**Bos taurus CCAR1 (Cell division cycle and apoptosis regulator 1)**

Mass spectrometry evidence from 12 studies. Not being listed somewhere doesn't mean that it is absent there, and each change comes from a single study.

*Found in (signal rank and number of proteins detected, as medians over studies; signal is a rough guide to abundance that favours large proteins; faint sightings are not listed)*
- MDBK cells; #700 of 3100 (1 study)
- MDBK cells (Bos taurus with Caprine alphaherpesvirus 1); #760 of 3100 (1 study)
- blastocyst; #890 of 2000 (1 study)
- rumen epithelium; #1100 of 3000 (1 study)
- arcuate nucleus; #1400 of 4300 (1 study)
- endometrial epithelial cells; #1000 of 1700 (1 study)
- cumulus cells; #1300 of 2100 (1 study)
- anterior pituitary; #2000 of 3800 (1 study)
- granulosa cells; #2100 of 4100 (1 study)
- kidney; #2500 of 5200 (1 study)
- myoblasts; #2700 of 4800 (1 study)
- testis; #2800 of 4400 (1 study)

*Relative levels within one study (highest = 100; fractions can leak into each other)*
- endometrium decellularized extracellular matrix 100, oviduct decellularized extracellular matrix 59, ovarian medulla decellularized extracellular matrix 46, ovarian cortex decellularized extracellular matrix 32

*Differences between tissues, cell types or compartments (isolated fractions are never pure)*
- endometrium vs oviduct [Bos taurus decellularized extracellular matrix]: 1.8-fold higher (n=10)